Caenorhabditis elegans ATP-dependent RNA helicase A (rha-1)

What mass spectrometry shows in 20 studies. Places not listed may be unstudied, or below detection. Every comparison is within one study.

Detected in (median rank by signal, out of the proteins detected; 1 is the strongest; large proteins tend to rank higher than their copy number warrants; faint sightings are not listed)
* young adult; rank 1900 of 5200 (2 studies, 1400 to 2400)
* embryo; rank 1200 of 1900 (1 study)
* gonad; rank 1600 of 2700 (1 study)
* whole animal; rank 2100 of 5000 (3 studies, 1900 to 2300)
* gravid adult; rank 2000 of 3400 (1 study)
* whole organism; rank 2500 of 4800 (4 studies, 2300 to 3300)
* L4 larva; rank 2900 of 6000 (1 study)
* whole body; rank 3300 of 5300 (3 studies, 2800 to 4200)

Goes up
* adult day 10 vs adult day 1 [single whole adult Caenorhabditis elegans worms]: quantified only in Day 10 (n=10)
* adult day 10 vs adult day 5 [single whole adult Caenorhabditis elegans worms]: quantified only in Day 10 (n=10)
* L3 larvae (exiting dauer) vs dauer larvae [whole daf-2(e1370) mutant Caenorhabditis elegans larvae]: 9.6× (n=3)
* day 6 vs day 0, wild type [insoluble protein aggregates from Caenorhabditis elegans]: 2.2× (n=3)
* added Hsp16.2 vs no added chaperone [insoluble fraction of lysate from non-synchronized hsp-17 deletion Caenorhabditis elegans heated at 37 °C]: 3.1× (n=4)
* added Sip1 vs no added chaperone [insoluble fraction of lysate from non-synchronized hsp-17 deletion Caenorhabditis elegans heated at 37 °C]: 3.1× (n=4)
* day 5 vs day 1 of adulthood, wild type [whole adult C. elegans worms]: 1.7× (n=4)

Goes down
* added Hsp17 vs no added chaperone [soluble fraction of lysate from non-synchronized hsp-17 deletion Caenorhabditis elegans heated at 37 °C]: 4× (n=4)
* added Sip1 vs no added chaperone [soluble fraction of lysate from non-synchronized hsp-17 deletion Caenorhabditis elegans heated at 37 °C]: 3× (n=4)

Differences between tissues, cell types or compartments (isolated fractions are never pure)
* gonad vs intestine, tissue pooled from five worms [Caenorhabditis elegans]: quantified only in gonad, 5 worms (n=4)